== Human HEK293T lysate proteins captured by the viral Pt1 RNA element versus a scrambled-sequence RNA bait ==

Pt1 is an RNA element from a Potamipivirus genome that stabilizes linear mRNA and promotes cytoplasmic lengthening of the poly(A) tail. The study finds that it does so by directly recruiting the canonical poly(A) polymerases gamma and alpha, which were previously thought to work only in transcription-coupled nuclear pre-mRNA processing. To find the host proteins it engages, synthetic Pt1 RNA carrying a short poly(A) tail was bound to oligo(dT) beads and incubated with HEK293T cell lysate. The control was a bait of the same sequence composition but scrambled order, with the same tail. Proteins that bind both baits equally, such as poly(A)-binding proteins, therefore do not stand out in the comparison.

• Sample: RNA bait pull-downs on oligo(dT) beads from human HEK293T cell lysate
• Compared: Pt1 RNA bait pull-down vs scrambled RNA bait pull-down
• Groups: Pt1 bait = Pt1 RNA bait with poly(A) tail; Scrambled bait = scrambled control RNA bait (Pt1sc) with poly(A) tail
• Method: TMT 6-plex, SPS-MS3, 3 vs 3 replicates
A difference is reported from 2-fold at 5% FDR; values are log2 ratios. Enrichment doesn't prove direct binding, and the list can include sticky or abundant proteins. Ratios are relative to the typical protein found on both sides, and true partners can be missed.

Of 546 proteins tested, 39 were enriched.

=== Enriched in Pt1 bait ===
gene	log2_ratio	same_direction_in
PAPOLG	+3.8	3/3
CELF1	+3.4	3/3
CELF2	+2.9	3/3
PAPOLA	+2.2	3/3
PRPF3	+2.1	3/3
PRPF4	+2.1	3/3
TSPYL1	+2.0	3/3
PPIH	+1.9	3/3
XRN1	+1.8	3/3
RO60	+1.8	3/3
SRP9	+1.6	3/3
SRP14	+1.6	3/3
TRIM71	+1.6	3/3
RPLP0/RPLP0P6	+1.5	3/3
RPS27	+1.5	3/3
RPS2	+1.4	3/3
RPSA/RPSA2	+1.4	3/3
RPLP2	+1.3	3/3
GRSF1	+1.3	3/3
RPS20	+1.3	3/3
RPS5	+1.3	3/3
DDX24	+1.2	3/3
TRMT10C	+1.2	3/3
NCL	+1.2	3/3
RPL12	+1.2	3/3
MSI2	+1.2	3/3
RPS12	+1.1	3/3
RPS16	+1.1	3/3
SERBP1	+1.1	3/3
RPL30	+1.1	3/3
RPS26/RPS26P11	+1.1	3/3
DAP3	+1.1	3/3
TIMM8B	+1.1	3/3
RPL22	+1.0	3/3
RPS18	+1.0	3/3
RPS29	+1.0	3/3
RPS3	+1.0	3/3
TIMM13	+1.0	3/3
HNRNPF	+1.0	3/3

The two canonical poly(A) polymerases, gamma (PAPOLG) and alpha (PAPOLA), are among the most strongly enriched proteins, together with the GU-rich-element binders CELF1 and CELF2. Several small and large ribosomal subunit proteins and the SRP9–SRP14 Alu-domain pair are enriched more modestly. Binding was measured in lysate rather than in intact cells, so it does not show where in the cell these contacts occur.